## PIP2-4 Aquaporin PIP2-4, Zea mays

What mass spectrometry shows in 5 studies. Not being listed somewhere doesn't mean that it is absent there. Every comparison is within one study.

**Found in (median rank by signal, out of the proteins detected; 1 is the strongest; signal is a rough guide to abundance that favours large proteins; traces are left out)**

root | #65 of 1000 (3 studies, 60 to 410)
leaf | #400 of 1500 (1 study)
root (Zea mays with Herbaspirillum seropedicae) | #570 of 1000 (1 study)

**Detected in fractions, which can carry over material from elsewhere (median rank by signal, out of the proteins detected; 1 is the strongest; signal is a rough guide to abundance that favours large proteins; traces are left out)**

root apoplast, apoplastic fluid | #280 of 1200 (1 study)

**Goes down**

PEG osmotic stress vs control in tolerant line [leaves of popcorn maize seedlings of the osmotic-tolerant inbred line 1824-2]: 2.9× (n=3)
PEG osmotic stress vs control in sensitive line [leaves of popcorn maize seedlings of the osmotic-sensitive inbred line 1877-3]: 5.5× (n=3)
Herbaspirillum seropedicae HRC54 inoculation vs uninoculated [roots of maize seedlings (var. Dekalb 7815) grown in CaCl2 solution]: 4.4× (n=3)